YEATS domain-containing protein 4 (YEATS4), Homo sapiens [O95619] (entries 1 to 171 of 343)

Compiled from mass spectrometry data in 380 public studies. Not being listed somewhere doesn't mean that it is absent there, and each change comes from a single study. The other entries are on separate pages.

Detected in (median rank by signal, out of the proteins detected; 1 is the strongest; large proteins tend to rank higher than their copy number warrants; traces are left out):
- neurons: rank 1400 of 5800 (1 study)
- telencephalic organoids: rank 1400 of 5900 (1 study)
- double-positive cells: rank 1400 of 5800 (1 study)
- 1411H cells: rank 980 of 2100 (1 study)
- SEM cells: rank 2300 of 8100 (1 study)
- soleus muscle: rank 2000 of 5800 (1 study)
- Hs 578T cells: rank 1900 of 5500 (1 study)
- embryoid bodies: rank 2300 of 7200 (1 study)
- hESC-derived organoids: rank 2400 of 7200 (1 study)
- NCI-H660 cells: rank 2800 of 9500 (1 study)
- Flp-In 293 cells: rank 2500 of 7700 (1 study)
- T-REx-293 cells: rank 2500 of 7100 (2 studies, 2400 to 2500)
- OVCAR-3 cells: rank 2700 of 8700 (2 studies, 2300 to 3100)
- H460 cells: rank 2400 of 6500 (1 study)
- HEK293 Flp-In cells: rank 2700 of 8400 (1 study)
- LM2 cells: rank 2700 of 7400 (1 study)
- iPSC-derived neurons: rank 2900 of 8100 (3 studies, 960 to 5100)
- mammary xenograft tumor (Homo sapiens with Mus musculus): rank 2900 of 8100 (1 study)
- mobilized peripheral blood CD34+ cells: rank 2900 of 8300 (1 study)
- PEO1 cells: rank 2500 of 6300 (1 study)
- stem cell-derived cerebral organoids: rank 2400 of 5600 (1 study)
- iPSC-derived neural cells: rank 2900 of 8300 (1 study)
- KM12C cells: rank 2700 of 6800 (1 study)
- NALM-6 cells: rank 3000 of 8100 (1 study)
- N/TERT-1 keratinocytes: rank 2800 of 6900 (1 study)
- H1792 cells: rank 1800 of 2900 (1 study)
- OV231 cells: rank 2800 of 7200 (1 study)
- OCI-Ly1 cells: rank 3000 of 7900 (1 study)
- stem cell-derived islets: rank 2300 of 4700 (1 study)
- HLE-B3 cells: rank 2300 of 4600 (1 study)
- ARPE-19 cells: rank 3100 of 8300 (1 study)
- naive T cells: rank 2500 of 5400 (1 study)
- iPSC-derived cardiomyocytes: rank 3200 of 8600 (2 studies, 1700 to 4600)
- KM12SM cells: rank 2800 of 6700 (1 study)
- IMR-90 cells: rank 3000 of 7500 (1 study)
- iPSC-derived midbrain progenitor cells: rank 2900 of 6700 (1 study)
- glioblastoma cells: rank 2100 of 3600 (1 study)
- leukemic stem/progenitor cells: rank 3200 of 7800 (1 study)
- GP2d cells: rank 2800 of 6200 (1 study)
- SCaBER cells: rank 2600 of 5400 (1 study)
- pluripotent stem cells: rank 2700 of 5600 (1 study)
- KMS-34 cells: rank 2500 of 4700 (1 study)
- SK-N-BE(2) cells (Homo sapiens with Human alphaherpesvirus 3): rank 2700 of 5600 (1 study)
- Huh7 cells (Homo sapiens with MERS coronavirus): rank 3000 of 6900 (1 study)
- HMC3 cells: rank 3300 of 8100 (2 studies, 1700 to 4900)
- neural stem cells: rank 3400 of 8400 (2 studies, 3100 to 3600)
- cultured cancer cells: rank 3400 of 8300 (1 study)
- CD8+ CAR-T cells: rank 3000 of 6400 (1 study)
- CD4+ T cells: rank 3300 of 7700 (2 studies, 2100 to 4400)
- Merkel cell carcinoma xenograft tumor (Homo sapiens with Mus musculus): rank 3900 of 11000 (1 study)
- VCaP cells: rank 3100 of 7100 (1 study)
- kidney tubular epithelial cells: rank 3600 of 9200 (1 study)
- LNCaP cells: rank 3300 of 7800 (2 studies, 3100 to 3500)
- MD55A3 cells: rank 3300 of 7700 (1 study)
- CD34+ hematopoietic stem/progenitor cells: rank 3200 of 7000 (1 study)
- medulloblastoma tumor: rank 3400 of 8300 (1 study)
- 293T cells: rank 3300 of 7600 (1 study)
- A673 cells: rank 3000 of 6300 (1 study)
- 293T cells (Homo sapiens with Severe acute respiratory syndrome coronavirus 2): rank 3300 of 7600 (1 study)
- QBI-293 cells: rank 3200 of 7000 (1 study)
- THP-1 macrophages (Homo sapiens with Vaccinia virus): rank 3300 of 7200 (1 study)
- neuroblastoma cells: rank 2400 of 3800 (1 study)
- THP-1 macrophages: rank 3200 of 7100 (1 study)
- BE(2)-C cells: rank 3300 of 7400 (1 study)
- Ramos cells: rank 3100 of 6600 (3 studies, 3000 to 3700)
- MM.1S cells: rank 3200 of 6800 (5 studies, 2900 to 4100)
- SW480 cells: rank 3500 of 7900 (5 studies, 2400 to 5500)
- MOLT-4 cells: rank 2900 of 5600 (2 studies)
- induced pluripotent stem cells: rank 3500 of 7900 (10 studies, middle half 3100 to 3900)
- HEK293 cells: rank 3300 of 7100 (25 studies, middle half 2800 to 3700)
- RS4;11 cells: rank 3000 of 5800 (1 study)
- embryonic stem cells: rank 3400 of 7200 (5 studies, 2700 to 4000)
- iPSC-derived cardiac cells: rank 3300 of 6800 (1 study)
- osteosarcoma cells: rank 3400 of 7100 (1 study)
- BT-20 cells: rank 3600 of 8100 (1 study)
- HaCaT cells: rank 3800 of 9000 (2 studies, 3500 to 4100)
- RKO cells: rank 3400 of 7300 (3 studies, 3100 to 4000)
- peripheral blood mononuclear cells: rank 3100 of 6100 (4 studies, 2300 to 4000)
- Huh7 cells (Homo sapiens with Severe acute respiratory syndrome coronavirus 2): rank 3500 of 7600 (1 study)
- OV81.2 cells: rank 3400 of 7200 (1 study)
- JeKo-1 cells: rank 3000 of 5500 (1 study)
- HEK293T cells: rank 3200 of 6400 (24 studies, middle half 2400 to 3500)
- skin tumor: rank 3300 of 6500 (1 study)
- U2OS cells: rank 3600 of 7800 (6 studies, 2400 to 5100)
- ovarian clear cell carcinoma cells: rank 3200 of 6100 (1 study)
- H441 cells: rank 3600 of 7600 (1 study)
- testis: rank 3100 of 5700 (1 study)
- SK-N-BE(2) cells: rank 3300 of 6600 (2 studies, 2600 to 4100)
- T cells: rank 3000 of 5400 (1 study)
- A549 cells (Homo sapiens with Influenza A virus): rank 3800 of 8600 (3 studies, 3400 to 4700)
- SW620 cells: rank 3400 of 6800 (3 studies, 2500 to 3900)
- lymphoma cell lines: rank 4000 of 9100 (1 study)
- A431 cells: rank 3700 of 8000 (2 studies, 3100 to 4300)
- CD4+ CAR-T cells: rank 3000 of 5100 (1 study)
- granulosa cells: rank 3200 of 5700 (1 study)
- T47D cells: rank 2900 of 4800 (1 study)
- HAP1 cells: rank 3500 of 7100 (10 studies, middle half 3300 to 3900)
- BT-474 cells: rank 3600 of 7300 (2 studies, 2800 to 4400)
- medulloblastoma: rank 3700 of 7700 (2 studies, 3400 to 4000)
- Calu-3 cells: rank 3600 of 7400 (2 studies, 3500 to 3800)
- glioma stem cells: rank 3900 of 8500 (2 studies, 3700 to 4100)
- A549-ACE2 cells: rank 3200 of 5700 (2 studies)
- dermal microvascular endothelial cells: rank 3500 of 6700 (2 studies, 3400 to 3600)
- neural progenitor cells: rank 3600 of 7300 (3 studies, 1700 to 3900)
- RC-K8 cells: rank 3800 of 7800 (1 study)
- Ishikawa cells: rank 3500 of 6800 (1 study)
- MV4-11 cells: rank 3700 of 7400 (3 studies, 2900 to 5800)
- AMO-1 cells: rank 3100 of 5300 (1 study)
- fibroblasts (Homo sapiens with Human betaherpesvirus 5): rank 3500 of 6900 (1 study)
- ovarian tumor: rank 4100 of 8900 (1 study)
- AsPC-1 cells: rank 3500 of 6700 (1 study)
- iPSC-derived neuronal cells: rank 3800 of 7600 (1 study)
- NIH:OVCAR-3 cells: rank 3000 of 4900 (1 study)
- A549-ACE2 cells (Homo sapiens with Severe acute respiratory syndrome coronavirus 2): rank 3300 of 5700 (2 studies, 3200 to 3400)
- THP-1 cells: rank 3400 of 6100 (8 studies, middle half 3000 to 3700)
- Huh7 cells: rank 3900 of 7900 (6 studies, 2900 to 5400)
- Jurkat cells: rank 3500 of 6500 (11 studies, middle half 2700 to 3600)
- memory T cells: rank 3300 of 5500 (1 study)
- MCF7 and T47D cells: rank 3800 of 7400 (1 study)
- SH-SY5Y cells: rank 3900 of 8000 (10 studies, middle half 3100 to 4300)
- TIG-3 cells: rank 3600 of 6700 (1 study)
- MCF-7 cells: rank 3700 of 6900 (12 studies, middle half 3000 to 4300)
- OVCAR-8 cells: rank 3600 of 6600 (1 study)
- RPMI-8226 cells: rank 3500 of 6200 (2 studies, 2600 to 4400)
- Panc-1 cells: rank 3600 of 6600 (5 studies, 3100 to 5500)
- cervical squamous cell carcinoma cells: rank 3600 of 6300 (1 study)
- fibroblasts: rank 3800 of 7200 (2 studies, 3200 to 4400)
- U-937 cells: rank 3600 of 6400 (3 studies, 3300 to 4000)
- giant cell tumor of bone cells: rank 3800 of 7000 (1 study)
- BT-549 cells: rank 3600 of 6100 (2 studies, 2900 to 4200)
- Mast97 cells: rank 4300 of 8700 (1 study)
- TT cells: rank 4100 of 8100 (1 study)
- K562 cells: rank 3900 of 7100 (11 studies, middle half 3700 to 4200)
- SNU-C5 cells: rank 4100 of 8000 (1 study)
- iPSC-derived retinal pigment epithelium: rank 4000 of 7600 (1 study)
- EBC-1 cells: rank 3900 of 7100 (1 study)
- KM12 cells: rank 3400 of 5500 (2 studies, 2500 to 4400)
- Caco-2 cells (Homo sapiens with Severe acute respiratory syndrome coronavirus 2): rank 3600 of 6100 (2 studies, 3100 to 4100)
- NB4 cells: rank 3600 of 6000 (1 study)
- cortical organoids: rank 3400 of 5500 (2 studies, 2800 to 4000)
- HT-29 cells: rank 4200 of 8300 (4 studies, 3700 to 5400)
- K029A cells: rank 3700 of 6300 (1 study)
- T-ALL cells: rank 4000 of 7500 (1 study)
- Huh7 cells (Homo sapiens with SARS coronavirus): rank 3700 of 6500 (1 study)
- EOL-1 cells: rank 3600 of 5900 (1 study)
- iPSC-derived dopaminergic neurons: rank 4400 of 8800 (1 study)
- SNU-C5 cells (Homo sapiens with Escherichia coli): rank 4500 of 9100 (1 study)
- A549 cells: rank 4000 of 7400 (14 studies, middle half 3900 to 4400)
- HFFF-TERT fibroblasts (Homo sapiens with Vaccinia virus): rank 4000 of 7200 (1 study)
- ME-1 cells: rank 3600 of 5800 (1 study)
- TEX cells: rank 3900 of 6800 (1 study)
- UT-7 cells: rank 3600 of 5900 (1 study)
- bone marrow mesenchymal stem cells: rank 4000 of 7100 (1 study)
- A549 cells (Homo sapiens with Simian adenovirus Y25 with Severe acute respiratory syndrome coronavirus 2): rank 3800 of 6400 (1 study)
- HepG2 cells: rank 4200 of 8000 (10 studies, middle half 3700 to 4500)
- A375 cells: rank 4200 of 8000 (5 studies, 3000 to 5200)
- KBM-7 cells: rank 4100 of 7500 (1 study)
- NCI-H1568 cells: rank 4000 of 7200 (1 study)
- MDA-MB-231 cells: rank 4000 of 7100 (8 studies, middle half 3400 to 4400)
- Calu-3 cells (Homo sapiens with Severe acute respiratory syndrome coronavirus 2): rank 4100 of 7400 (3 studies, 3500 to 4600)
- cancer cell lines: rank 4100 of 7300 (1 study)
- LNCaP AI cells: rank 3900 of 6700 (1 study)
- MAST109 cells: rank 4500 of 8700 (1 study)
- Caco-2 cells: rank 4000 of 7100 (2 studies, 4000 to 4100)
- DLD-1 cells: rank 4200 of 7800 (4 studies, 1700 to 4400)
- Ewing sarcoma cells: rank 4100 of 7300 (1 study)
- AML cells: rank 3700 of 6000 (1 study)
- 22Rv1 cells: rank 4100 of 7000 (2 studies, 3500 to 4700)
- HFFF-TERT fibroblasts: rank 4100 of 7000 (1 study)
- LS1034 cells: rank 4300 of 7900 (1 study)
- LPS141 cells: rank 4400 of 8200 (1 study)